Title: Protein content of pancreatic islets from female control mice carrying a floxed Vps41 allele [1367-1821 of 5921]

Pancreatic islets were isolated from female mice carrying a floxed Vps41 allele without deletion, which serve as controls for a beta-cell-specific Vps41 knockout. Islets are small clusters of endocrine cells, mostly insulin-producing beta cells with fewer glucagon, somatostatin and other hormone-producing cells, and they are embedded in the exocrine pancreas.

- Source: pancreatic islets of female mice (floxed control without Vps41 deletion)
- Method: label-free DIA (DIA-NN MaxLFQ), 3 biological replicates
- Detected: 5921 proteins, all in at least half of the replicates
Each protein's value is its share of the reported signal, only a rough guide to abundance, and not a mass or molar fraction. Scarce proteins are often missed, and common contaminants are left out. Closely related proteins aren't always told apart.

gene,description,amount (ppm),seen_in
Mtx2,Metaxin-2,100,3/3
Lpp,Lipoma-preferred partner homolog,100,3/3
Tom1,Target of Myb1 membrane trafficking protein,100,3/3
Lpcat3,Lysophospholipid acyltransferase 5,100,3/3
Hdac6,Protein deacetylase HDAC6,100,3/3
Prpsap2,Phosphoribosyl pyrophosphate synthase-associated protein 2,100,3/3
Mccc2,"Methylcrotonoyl-CoA carboxylase beta chain, mitochondrial",100,3/3
Rad23a,UV excision repair protein RAD23 homolog A,100,3/3
Erap1,Endoplasmic reticulum aminopeptidase 1,100,3/3
Ndufb4,NADH dehydrogenase [ubiquinone] 1 beta subcomplex subunit 4,100,3/3
Vps4a,Vacuolar protein sorting-associated protein 4A,100,3/3
Scamp1,Secretory carrier-associated membrane protein 1,100,3/3
Gnpda1,Glucosamine-6-phosphate deaminase 1,100,3/3
Spryd7,SPRY domain-containing protein 7,100,3/3
Timm50,Mitochondrial import inner membrane translocase subunit TIM50,100,3/3
Atp8a1,Phospholipid-transporting ATPase IA,100,3/3
Vps26a,Vacuolar protein sorting-associated protein 26A,100,3/3
Gmfb,Glia maturation factor beta,100,3/3
Prep,Prolyl endopeptidase,99,3/3
Iah1,Isoamyl acetate-hydrolyzing esterase 1 homolog,99,3/3
Dr1,Protein Dr1,99,3/3
Echdc1,Ethylmalonyl-CoA decarboxylase,99,3/3
Osbp,Oxysterol-binding protein 1,99,3/3
Nop56,Nucleolar protein 56,99,3/3
Sf3a1,Splicing factor 3A subunit 1,99,3/3
Mdp1,Magnesium-dependent phosphatase 1,99,3/3
Rprd1b,Regulation of nuclear pre-mRNA domain-containing protein 1B,99,3/3
Ndufa6,NADH dehydrogenase [ubiquinone] 1 alpha subcomplex subunit 6,99,3/3
Rpl9,Large ribosomal subunit protein uL6,99,3/3
Fis1,Mitochondrial fission 1 protein,99,3/3
Bclaf1,Bcl-2-associated transcription factor 1,98,3/3
Sult1d1,Sulfotransferase 1 family member D1,98,3/3
Nmt1,Glycylpeptide N-tetradecanoyltransferase 1,98,3/3
Arl1,ADP-ribosylation factor-like protein 1,98,3/3
Hibch,"3-hydroxyisobutyryl-CoA hydrolase, mitochondrial",98,3/3
Macrod1,ADP-ribose glycohydrolase MACROD1,98,3/3
Pfkm,"ATP-dependent 6-phosphofructokinase, muscle type",98,3/3
Pitpnb,Phosphatidylinositol transfer protein beta isoform,98,3/3
Rpia,Ribose-5-phosphate isomerase,97,3/3
Rbm8a,RNA-binding protein 8A,97,3/3
Nell1,Protein kinase C-binding protein NELL1,97,3/3
Amph,Amphiphysin,97,3/3
Pea15,Astrocytic phosphoprotein PEA-15,97,3/3
Acin1,Apoptotic chromatin condensation inducer in the nucleus,97,3/3
Sort1,Sortilin,97,3/3
Tra2a,Transformer-2 protein homolog alpha,96,3/3
Xrcc5,X-ray repair cross-complementing protein 5,96,3/3
Pithd1,PITH domain-containing protein 1,96,3/3
Thumpd1,THUMP domain-containing protein 1,96,3/3
Snrpb/Snrpn,Small nuclear ribonucleoprotein-associated protein B,96,3/3
Lsm2,U6 snRNA-associated Sm-like protein LSm2,96,3/3
Srrt,Serrate RNA effector molecule homolog,96,3/3
Adsl,Adenylosuccinate lyase,96,3/3
Vwa8,von Willebrand factor A domain-containing protein 8,96,3/3
Bag6,Large proline-rich protein BAG6,96,3/3
Ckap4,Cytoskeleton-associated protein 4,95,3/3
Nploc4,Nuclear protein localization protein 4 homolog,95,3/3
Aldh3a1/Aldh3a2,"Aldehyde dehydrogenase, dimeric NADP-preferring",95,3/3
Arpp19,cAMP-regulated phosphoprotein 19,95,3/3
Dnaja1,DnaJ homolog subfamily A member 1,95,3/3
Nudt21,Cleavage and polyadenylation specificity factor subunit 5,95,3/3
Synpr,Synaptoporin,95,3/3
Mapre1,Microtubule-associated protein RP/EB family member 1,95,3/3
Hspb1,Heat shock protein beta-1,95,3/3
Dync1i2,Cytoplasmic dynein 1 intermediate chain 2,95,3/3
Akr7a2,Aflatoxin B1 aldehyde reductase member 2,94,3/3
Samhd1,Deoxynucleoside triphosphate triphosphohydrolase SAMHD1,94,3/3
Adss2,Adenylosuccinate synthetase isozyme 2,94,3/3
Ndufb2,"NADH dehydrogenase [ubiquinone] 1 beta subcomplex subunit 2, mitochondrial",94,3/3
Ints3,Integrator complex subunit 3,94,3/3
Mtmr7,Phosphatidylinositol-3-phosphate phosphatase MTMR7,94,3/3
Fndc3a,Fibronectin type-III domain-containing protein 3A,94,3/3
Ppp1cc,Serine/threonine-protein phosphatase PP1-gamma catalytic subunit,94,3/3
Hmox2,Heme oxygenase 2,94,3/3
Nampt,Nicotinamide phosphoribosyltransferase,94,3/3
Cttn,Src substrate cortactin,93,3/3
Adi1,Acireductone dioxygenase,93,3/3
Ssrp1,FACT complex subunit SSRP1,93,3/3
Ap3b2,AP-3 complex subunit beta-2,93,3/3
Gss,Glutathione synthetase,93,3/3
Hnrnpul1,Heterogeneous nuclear ribonucleoprotein U-like protein 1,93,3/3
Serpinb9,Leukocyte elastase inhibitor,93,3/3
Mug1,Murinoglobulin-1,93,2/3
Dap,Death-associated protein 1,93,3/3
Ccdc47,PAT complex subunit CCDC47,93,3/3
Ece1,Endothelin-converting enzyme 1,93,3/3
Cbr3,Carbonyl reductase [NADPH] 3,93,3/3
Bola2,BolA-like protein 2,93,3/3
Dctn1,Dynactin subunit 1,93,3/3
Ap2s1,AP-2 complex subunit sigma,93,3/3
Tmem167a,Protein kish-A,92,3/3
Cald1,Caldesmon 1,92,3/3
Pomgnt2,"Protein O-linked-mannose beta-1,4-N-acetylglucosaminyltransferase 2",92,3/3
Nt5c2,Cytosolic purine 5'-nucleotidase,92,3/3
Mycbp,c-Myc-binding protein,92,3/3
Ubtf,Nucleolar transcription factor 1,91,3/3
Nherf1,Na(+)/H(+) exchange regulatory cofactor NHE-RF1,91,3/3
Bcap31,B-cell receptor-associated protein 31,91,3/3
Impdh2,Inosine-5'-monophosphate dehydrogenase 2,91,3/3
Pnpo,Pyridoxine-5'-phosphate oxidase,91,3/3
Mettl7a1,Methyltransferase-like 7A1,91,3/3
Hsd17b4,Peroxisomal multifunctional enzyme type 2,90,3/3
Aldh7a1,Alpha-aminoadipic semialdehyde dehydrogenase,90,3/3
Ehd1,EH domain-containing protein 1,90,3/3
Rfk,Riboflavin kinase,90,3/3
Cds2,Phosphatidate cytidylyltransferase 2,90,3/3
Cbx1,Chromobox protein homolog 1,90,3/3
Pfkl,"ATP-dependent 6-phosphofructokinase, liver type",90,3/3
Ruvbl1,RuvB-like 1,90,3/3
Fam3c,Protein FAM3C,90,3/3
Dek,Protein DEK,90,3/3
Cnbp,CCHC-type zinc finger nucleic acid binding protein,90,3/3
Bcas2,Pre-mRNA-splicing factor SPF27,90,3/3
Cdv3,Protein CDV3,90,3/3
Mtx1,Metaxin-1,89,3/3
Naxd,ATP-dependent (S)-NAD(P)H-hydrate dehydratase,89,3/3
Fam120c,Constitutive coactivator of PPAR-gamma-like protein 2,89,3/3
H2-D1,"H-2 class I histocompatibility antigen, D-B alpha chain",89,3/3
Sh3bgrl3,SH3 domain-binding glutamic acid-rich-like protein 3,89,3/3
Tomm40,Mitochondrial import receptor subunit TOM40 homolog,89,3/3
Mrpl12,Large ribosomal subunit protein bL12m,89,3/3
Tmem43,Transmembrane protein 43,89,3/3
Hsd17b12,Very-long-chain 3-oxoacyl-CoA reductase,89,3/3
Akr1c12,Aldo-keto reductase a,89,3/3
Cops2,COP9 signalosome complex subunit 2,89,3/3
Pabpn1,Polyadenylate-binding protein 2,89,3/3
Msi2,RNA-binding protein Musashi homolog 2,88,3/3
Bola1,BolA-like protein 1,88,3/3
Ppat,Amidophosphoribosyltransferase,88,3/3
Skic8,Superkiller complex protein 8,88,3/3
Sil1,Nucleotide exchange factor SIL1,88,3/3
Map1s,Microtubule-associated protein 1S,88,3/3
Rmdn3,Regulator of microtubule dynamics protein 3,88,3/3
Myg1,MYG1 exonuclease,88,3/3
Rab10,Ras-related protein Rab-10,88,3/3
Nolc1,Nucleolar and coiled-body phosphoprotein 1,88,3/3
Magoh/Magohb,Protein mago nashi homolog,88,3/3
Tpp2,Tripeptidyl-peptidase 2,88,3/3
Hapln4,Hyaluronan and proteoglycan link protein 4,87,3/3
Ptgr3,Prostaglandin reductase-3,87,3/3
Ap3d1,AP-3 complex subunit delta-1,87,3/3
Dbi,Acyl-CoA-binding protein,87,3/3
Psmd12,26S proteasome non-ATPase regulatory subunit 12,87,3/3
Mars1,"Methionine--tRNA ligase, cytoplasmic",87,3/3
Exoc4,Exocyst complex component 4,87,3/3
Ctbp1,C-terminal-binding protein 1,87,3/3
Abcc9,ATP-binding cassette sub-family C member 9,87,3/3
Atp6ap2,Renin receptor,87,3/3
Ndufa11,NADH dehydrogenase [ubiquinone] 1 alpha subcomplex subunit 11,87,3/3
Abhd10,"Palmitoyl-protein thioesterase ABHD10, mitochondrial",87,3/3
Arfgef3,Brefeldin A-inhibited guanine nucleotide-exchange protein 3,87,3/3
Mat2b,Methionine adenosyltransferase 2 subunit beta,86,3/3
Hspa1b/Hspa1a,Heat shock 70 kDa protein 1B,86,3/3
Man2b2,Epididymis-specific alpha-mannosidase,86,3/3
Map1lc3a/Map1lc3b,Microtubule-associated protein 1 light chain 3 alpha,86,3/3
Lgals1,Galectin-1,86,3/3
Gdap1l1,Ganglioside-induced differentiation-associated protein 1-like 1,86,3/3
G3bp1,Ras GTPase-activating protein-binding protein 1,86,3/3
Golph3,Golgi phosphoprotein 3,86,3/3
Tgoln1/Tgoln2,Trans-Golgi network integral membrane protein 1,86,3/3
Celf1,CUGBP Elav-like family member 1,86,3/3
Cel,Bile salt-activated lipase,86,3/3
Smc1a,Structural maintenance of chromosomes protein 1A,86,3/3
FAM120A,Constitutive coactivator of PPAR-gamma-like protein 1,86,3/3
Qars1,Glutamine--tRNA ligase,86,3/3
Phpt1,14 kDa phosphohistidine phosphatase,85,3/3
Uba5,Ubiquitin-like modifier-activating enzyme 5,85,3/3
Usp9x,Ubiquitin carboxyl-terminal hydrolase 9X,85,3/3
Tnpo1,Transportin-1,85,3/3
Ace2,Angiotensin-converting enzyme 2,85,3/3
Nup93,Nuclear pore complex protein Nup93,85,3/3
Srsf5,Serine/arginine-rich splicing factor 5,85,3/3
Scpep1,Retinoid-inducible serine carboxypeptidase,85,3/3
B2m,Beta-2-microglobulin,85,3/3
Fhit,Bis(5'-adenosyl)-triphosphatase,85,3/3
Gstt2,Glutathione S-transferase theta-2,85,3/3
Gyg1,Glycogenin-1,84,3/3
Acat2,"Acetyl-CoA acetyltransferase, cytosolic",84,3/3
Galnt2,Polypeptide N-acetylgalactosaminyltransferase 2,84,3/3
Ctbs,Di-N-acetylchitobiase,84,3/3
Blvra,Biliverdin reductase A,84,3/3
Cav1,Caveolin-1,84,3/3
Ptgr2,Prostaglandin reductase 2,84,3/3
Ncstn,Nicastrin,84,3/3
Wasf2,Actin-binding protein WASF2,84,3/3
Stx3,Syntaxin-3,84,3/3
Prpf8,Pre-mRNA-processing-splicing factor 8,84,3/3
Trap1,"Heat shock protein 75 kDa, mitochondrial",84,3/3
Efhd2,EF-hand domain-containing protein D2,84,3/3
Vps25,Vacuolar protein-sorting-associated protein 25,84,3/3
Btf3,Transcription factor BTF3,84,3/3
Fam114a1,Protein Noxp20,84,3/3
Pnp,Purine nucleoside phosphorylase,84,3/3
Mtco1,Cytochrome c oxidase subunit 1,84,3/3
Sdf4,45 kDa calcium-binding protein,84,3/3
Erh,Enhancer of rudimentary homolog,84,3/3
Ccar2,Cell cycle and apoptosis regulator protein 2,84,3/3
Ppm1b,Protein phosphatase 1B,84,3/3
Rab8b,Ras-related protein Rab-8B,83,3/3
Nisch,Nischarin,83,3/3
Abce1,ATP-binding cassette sub-family E member 1,83,3/3
G6pdx,Glucose-6-phosphate 1-dehydrogenase X,83,3/3
Sugt1,Protein SGT1 homolog,83,3/3
Nmnat3,Nicotinamide/nicotinic acid mononucleotide adenylyltransferase 3,83,3/3
Ces2e,Pyrethroid hydrolase Ces2e,83,3/3
Rer1,Protein RER1,83,3/3
Vbp1,Prefoldin subunit 3,83,3/3
Efl1,Elongation factor-like GTPase 1,83,3/3
Nrdc,Nardilysin,83,3/3
Tmsb4x,Thymosin beta-4,83,3/3
Sncb,Beta-synuclein,82,3/3
Col6a3,"Collagen, type VI, alpha 3",82,3/3
Ndufa3,NADH dehydrogenase [ubiquinone] 1 alpha subcomplex subunit 3,82,3/3
Tmem205,Transmembrane protein 205,82,3/3
Rnps1,RNA-binding protein with serine-rich domain 1,82,3/3
Copz2,Coatomer subunit zeta-2,82,3/3
Uba6,Ubiquitin-like modifier-activating enzyme 6,82,3/3
Tomm34,Mitochondrial import receptor subunit TOM34,82,3/3
Prss53,Serine protease 53,82,3/3
Lactb2,Endoribonuclease LACTB2,82,3/3
Rhot1,Mitochondrial Rho GTPase 1,82,3/3
Myo1c,Unconventional myosin-Ic,82,3/3
Ap1m1,AP-1 complex subunit mu-1,82,3/3
Fabp3,"Fatty acid-binding protein, heart",81,3/3
Slc30a7,Zinc transporter 7,81,3/3
Glb1,Beta-galactosidase,81,3/3
Igf2r,Cation-independent mannose-6-phosphate receptor,81,3/3
Mapre2,Microtubule-associated protein RP/EB family member 2,81,3/3
Septin9,Septin-9,81,3/3
Tbc1d8b,TBC1 domain family member 8B,81,3/3
Stim1,Stromal interaction molecule 1,81,3/3
Sez6l2,Seizure 6-like protein 2,81,3/3
Acsf3,"Malonate--CoA ligase ACSF3, mitochondrial",81,3/3
Ap2a2,AP-2 complex subunit alpha-2,81,3/3
Arfgap2,ADP-ribosylation factor GTPase-activating protein 2,81,3/3
Sord,Sorbitol dehydrogenase,80,3/3
Metap2,Methionine aminopeptidase 2,80,3/3
Aprt,Adenine phosphoribosyltransferase,80,3/3
Cox6a1,"Cytochrome c oxidase subunit 6A1, mitochondrial",80,3/3
Tma7,Translation machinery-associated protein 7,80,3/3
Arxes1/Arxes2,Adipocyte-related X-chromosome expressed sequence 1,80,3/3
Ubxn1,UBX domain-containing protein 1,80,3/3
Bub3,Mitotic checkpoint protein BUB3,80,3/3
Ezr,Ezrin,80,3/3
Tmed8,Protein TMED8,80,3/3
Hacd3,Very-long-chain (3R)-3-hydroxyacyl-CoA dehydratase 3,80,3/3
Asrgl1,Isoaspartyl peptidase/L-asparaginase,80,3/3
Sec62,Translocation protein SEC62,80,3/3
Ddx42,ATP-dependent RNA helicase DDX42,80,3/3
Tmx2,Thioredoxin-related transmembrane protein 2,80,3/3
Cbr4,3-oxoacyl-[acyl-carrier-protein] reductase,79,3/3
Pacs1,Phosphofurin acidic cluster sorting protein 1,79,3/3
Mcts2/Mcts1,Malignant T-cell-amplified sequence 2,79,3/3
Ccdc6,Coiled-coil domain-containing protein 6,79,3/3
Rpe,Ribulose-phosphate 3-epimerase,79,3/3
Pcp4,Calmodulin regulator protein PCP4,79,3/3
Mecr,"Enoyl-[acyl-carrier-protein] reductase, mitochondrial",79,3/3
Map2k1,Dual specificity mitogen-activated protein kinase kinase 1,79,3/3
Dctn6,Dynactin subunit 6,79,3/3
H1f10,"H1 histone family, member X",79,3/3
Ccar1,Cell division cycle and apoptosis regulator protein 1,78,3/3
Arfip2,Arfaptin-2,78,3/3
Rangap1,Ran GTPase-activating protein 1,78,3/3
Scamp2,Secretory carrier-associated membrane protein 2,78,3/3
Rtn1,Reticulon-1,78,3/3
Itih4,"Inter alpha-trypsin inhibitor, heavy chain 4",78,2/3
Snx1,Sorting nexin-1,78,3/3
Fam98b,Protein FAM98B,78,3/3
Bet1,BET1 homolog,78,3/3
Raver1,Ribonucleoprotein PTB-binding 1,78,3/3
Rab39b,Ras-related protein Rab-39B,78,3/3
Gosr2,Golgi SNAP receptor complex member 2,78,3/3
Mmut,"Methylmalonyl-CoA mutase, mitochondrial",78,3/3
Xpo1,Exportin-1,78,3/3
Ap3s1,AP-3 complex subunit sigma-1,78,3/3
Pepd,Xaa-Pro dipeptidase,78,3/3
Tmem30a,Cell cycle control protein 50A,78,3/3
Pspc1,Paraspeckle component 1,78,3/3
Glrx3,Glutaredoxin-3,78,3/3
Pdhx,"Pyruvate dehydrogenase protein X component, mitochondrial",78,3/3
Eci2,Enoyl-CoA delta isomerase 2,78,3/3
Gatm,"Glycine amidinotransferase, mitochondrial",77,3/3
Rbx1,E3 ubiquitin-protein ligase RBX1,77,3/3
Naa15,"N-alpha-acetyltransferase 15, NatA auxiliary subunit",77,3/3
Bdh1,"D-beta-hydroxybutyrate dehydrogenase, mitochondrial",77,3/3
Apool,MICOS complex subunit Mic27,77,3/3
Ralb,Ras-related protein Ral-B,77,3/3
Rhog,Rho-related GTP-binding protein RhoG,77,3/3
Ttc39b,Tetratricopeptide repeat protein 39B,77,3/3
Hcfc1,Host cell factor 1,77,3/3
Micos13,MICOS complex subunit MIC13,77,3/3
Ppp2r2a,Serine/threonine-protein phosphatase 2A 55 kDa regulatory subunit B alpha isoform,77,3/3
Cstf2,Cleavage stimulation factor subunit 2,77,3/3
Amt,"Aminomethyltransferase, mitochondrial",77,3/3
Timm10,Mitochondrial import inner membrane translocase subunit Tim10,77,3/3
Srsf10,Serine/arginine-rich splicing factor 10,77,3/3
Hgs,Hepatocyte growth factor-regulated tyrosine kinase substrate,77,3/3
G6pc2,Glucose-6-phosphatase 2,77,3/3
Letm1,Mitochondrial proton/calcium exchanger protein,77,3/3
Nif3l1,NIF3-like protein 1,77,3/3
Fam169a,Soluble lamin-associated protein of 75 kDa,76,3/3
Grb2,Growth factor receptor-bound protein 2,76,3/3
Fam20c,Extracellular serine/threonine protein kinase FAM20C,76,3/3
Sccpdh,Saccharopine dehydrogenase-like oxidoreductase,76,3/3
Nceh1,Neutral cholesterol ester hydrolase 1,76,3/3
Rcc2,Protein RCC2,76,3/3
Hars1,"Histidine--tRNA ligase, cytoplasmic",76,3/3
Tsg101,Tumor susceptibility gene 101 protein,76,3/3
Psmd9,26S proteasome non-ATPase regulatory subunit 9,76,3/3
Snx27,Sorting nexin-27,76,3/3
Lyrm4,LYR motif-containing protein 4,76,3/3
Eif4g2,Eukaryotic translation initiation factor 4 gamma 2,76,3/3
Tubb6,Tubulin beta-6 chain,76,3/3
Kif13b,Kinesin family member 13B,76,3/3
Tbcb,Tubulin-folding cofactor B,76,3/3
Slc25a20,Mitochondrial carnitine/acylcarnitine carrier protein,76,3/3
Caprin1,Caprin-1,76,3/3
Stoml2,"Stomatin-like protein 2, mitochondrial",76,3/3
Wdr5,WD repeat-containing protein 5,76,3/3
Rab3gap2,Rab3 GTPase-activating protein non-catalytic subunit,76,3/3
Abcf1,ATP-binding cassette sub-family F member 1,75,3/3
Paics,Bifunctional phosphoribosylaminoimidazole carboxylase/phosphoribosylaminoimidazole succinocarboxamide synthetase,75,3/3
Kctd12,BTB/POZ domain-containing protein KCTD12,75,3/3
Sh3glb1,Endophilin-B1,75,3/3
Pip4k2c,Phosphatidylinositol 5-phosphate 4-kinase type-2 gamma,75,3/3
Nhp2,H/ACA ribonucleoprotein complex subunit 2,75,3/3
Mtch1,Mitochondrial carrier homolog 1,75,3/3
Mpc2,Mitochondrial pyruvate carrier 2,75,3/3
Strbp,Spermatid perinuclear RNA-binding protein,75,3/3
Rdh14,Retinol dehydrogenase 14,75,3/3
Aco1,Cytoplasmic aconitate hydratase,75,3/3
Vamp7,Vesicle-associated membrane protein 7,75,3/3
Ehd3,EH domain-containing protein 3,75,3/3
Pdia5,Protein disulfide-isomerase A5,75,3/3
Slc35a4,Probable UDP-sugar transporter protein SLC35A4,74,3/3
Ubxn2b,UBX domain-containing protein 2B,74,3/3
Serbp1,SERPINE1 mRNA-binding protein 1,74,3/3
Prepl,Prolyl endopeptidase-like,74,3/3
Lman2l,VIP36-like protein,74,3/3
Ranbp2,E3 SUMO-protein ligase RanBP2,74,3/3
Gch1,GTP cyclohydrolase 1,74,3/3
Nfu1,"NFU1 iron-sulfur cluster scaffold homolog, mitochondrial",74,3/3
Prxl2a,Peroxiredoxin-like 2A,74,3/3
Tbl2,Transducin beta-like protein 2,74,3/3
Fam241b,Protein FAM241B,74,3/3
Cyrib,CYFIP-related Rac1 interactor B,74,3/3
Marcks,Myristoylated alanine-rich C-kinase substrate,74,3/3
Pbdc1,Protein PBDC1,73,3/3
Srrm2,Serine/arginine repetitive matrix protein 2,73,3/3
Cul3,Cullin-3,73,3/3
Atp6v0c,V-type proton ATPase 16 kDa proteolipid subunit c,73,3/3
Jagn1,Protein jagunal homolog 1,73,3/3
Pgap1,GPI inositol-deacylase,73,3/3
Kctd12b,Potassium channel tetramerisation domain-containing 12b,73,3/3
Thtpa,Thiamine-triphosphatase,73,3/3
Golga5,Golgin subfamily A member 5,73,3/3
Gtf2i,General transcription factor II-I,73,3/3
Isyna1,Inositol-3-phosphate synthase 1,73,3/3
Hibadh,"3-hydroxyisobutyrate dehydrogenase, mitochondrial",73,3/3
Dmxl1,DmX-like protein 1,73,3/3
Nck1,SH2/SH3 adapter protein Nck1,73,3/3
Rps6ka3,Ribosomal protein S6 kinase alpha-3,73,3/3
Gnaz,Guanine nucleotide-binding protein G(z) subunit alpha,73,3/3
Msra,Mitochondrial peptide methionine sulfoxide reductase,73,3/3
Cnn3,Calponin-3,73,3/3
Ndrg1,Protein NDRG1,73,3/3
Ap3m1,AP-3 complex subunit mu-1,73,3/3
Vps26b,Vacuolar protein sorting-associated protein 26B,73,3/3
Eps8l2,Epidermal growth factor receptor kinase substrate 8-like protein 2,72,3/3
Uba2,SUMO-activating enzyme subunit 2,72,3/3
Gcn1,Stalled ribosome sensor GCN1,72,3/3
Lysmd2,LysM and putative peptidoglycan-binding domain-containing protein 2,72,3/3
Vps13c,Intermembrane lipid transfer protein VPS13C,72,3/3
Drg2,Developmentally-regulated GTP-binding protein 2,72,3/3
Rbbp9,Serine hydrolase RBBP9,72,3/3
Ppt1,Palmitoyl-protein thioesterase 1,72,3/3
Neu1,Sialidase-1,72,3/3
Cutc,Copper homeostasis protein cutC homolog,72,3/3
Mcu,"Calcium uniporter protein, mitochondrial",71,3/3
Ppp1r2,Protein phosphatase inhibitor 2,71,3/3
Sptb/Sptbn1,"Spectrin beta chain, erythrocytic",71,3/3
Sec63,Translocation protein SEC63 homolog,71,3/3
4931406C07Rik,RIKEN cDNA 4931406C07 gene,71,3/3
Rab3gap1,Rab3 GTPase-activating protein catalytic subunit,71,3/3
Gfus,GDP-L-fucose synthase,71,3/3
Rab8a,Ras-related protein Rab-8A,71,3/3
Dbt,"Lipoamide acyltransferase component of branched-chain alpha-keto acid dehydrogenase complex, mitochondrial",71,3/3
Ckmt1,"Creatine kinase U-type, mitochondrial",71,3/3
Glp1r,Glucagon-like peptide 1 receptor,71,3/3
Vti1b,Vesicle transport through interaction with t-SNAREs homolog 1B,71,3/3
Crocc,Rootletin,71,3/3
Eif2b5,Translation initiation factor eIF2B subunit epsilon,71,3/3
Bmp1,Bone morphogenetic protein 1,71,3/3
Dpm3,Dolichol-phosphate mannosyltransferase subunit 3,71,3/3
Hnrnpll,Heterogeneous nuclear ribonucleoprotein L-like,70,3/3
Flna,Filamin-A,70,3/3
Tmem263,Transmembrane protein 263,70,3/3
Acp2,Lysosomal acid phosphatase,70,3/3
Dhx32,Putative pre-mRNA-splicing factor ATP-dependent RNA helicase DHX32,70,3/3
Eloc,Elongin-C,70,3/3
Lrpap1,Alpha-2-macroglobulin receptor-associated protein,70,3/3
Emd,Emerin,70,3/3
Pmm1/Pmm2,Phosphomannomutase 1,70,3/3
Golim4,Golgi integral membrane protein 4,70,3/3
Arfgap1,ADP-ribosylation factor GTPase-activating protein 1,70,3/3
Ppp1r12a,Protein phosphatase 1 regulatory subunit 12A,70,3/3
Ckap5,Cytoskeleton-associated protein 5,70,3/3
Shfl,Shiftless antiviral inhibitor of ribosomal frameshifting protein homolog,70,3/3
Nt5dc2,5'-nucleotidase domain-containing 2,70,3/3
C3,Complement C3,70,2/3
Prnp,Major prion protein,70,3/3
Safb,Scaffold attachment factor B1,69,3/3
Ecpas,Proteasome adapter and scaffold protein ECM29,69,3/3
Ndrg3,Protein NDRG3,69,3/3
Crip2,Cysteine-rich protein 2,69,3/3
Yipf4,Protein YIPF4,69,3/3
Vkorc1l1,Vitamin K epoxide reductase complex subunit 1-like protein 1,69,3/3
Dlg1,Disks large homolog 1,69,3/3
Gclm,Glutamate--cysteine ligase regulatory subunit,69,3/3
Tmem126a,Transmembrane protein 126A,69,3/3
Lpl,Lipoprotein lipase,69,3/3
Paip1,Polyadenylate-binding protein-interacting protein 1,69,3/3
Mcfd2,Multiple coagulation factor deficiency protein 2 homolog,69,3/3
Smarcc2,SWI/SNF complex subunit SMARCC2,69,3/3
Tapbpl,Tapasin-related protein,69,3/3
Lamtor2,Ragulator complex protein LAMTOR2,69,3/3
Ybx1/Ybx3,Y-box-binding protein 1,69,3/3
Rab35,Ras-related protein Rab-35,69,3/3
Coro7,Coronin-7,69,3/3
Nedd4l,E3 ubiquitin-protein ligase NEDD4-like,69,3/3
Rps24,Small ribosomal subunit protein eS24,69,3/3
Ipo7,Importin-7,69,3/3
Arf6,ADP-ribosylation factor 6,69,3/3
Ddi2,Protein DDI1 homolog 2,68,3/3
Prkca,Protein kinase C alpha type,68,3/3
Aimp2,Aminoacyl tRNA synthase complex-interacting multifunctional protein 2,68,3/3
Tpr,Nucleoprotein TPR,68,3/3
Smarce1,SWI/SNF-related matrix-associated actin-dependent regulator of chromatin subfamily E member 1,68,3/3
Cpox,"Oxygen-dependent coproporphyrinogen-III oxidase, mitochondrial",68,3/3
Gart,Trifunctional purine biosynthetic protein adenosine-3,68,3/3
Timm8a1,Mitochondrial import inner membrane translocase subunit Tim8 A,68,3/3
Bax,Apoptosis regulator BAX,68,3/3
Map7,Ensconsin,68,3/3
Luc7l2,Putative RNA-binding protein Luc7-like 2,68,3/3
Nipsnap3b,Protein NipSnap homolog 3B,68,3/3
Isca2,"Iron-sulfur cluster assembly 2 homolog, mitochondrial",68,3/3
Get4,Golgi to ER traffic protein 4 homolog,68,3/3
F2,Prothrombin,68,2/3
Igfals,Insulin-like growth factor-binding protein complex acid labile subunit,68,3/3
Snap29,Synaptosomal-associated protein 29,68,3/3
Man2c1,Alpha-mannosidase 2C1,68,3/3
Fmnl2,Formin-like protein 2,68,3/3
Prxl2b,Prostamide/prostaglandin F synthase,68,3/3
Tacc1,Transforming acidic coiled-coil-containing protein 1,67,3/3
Sypl1,Synaptophysin-like protein 1,67,3/3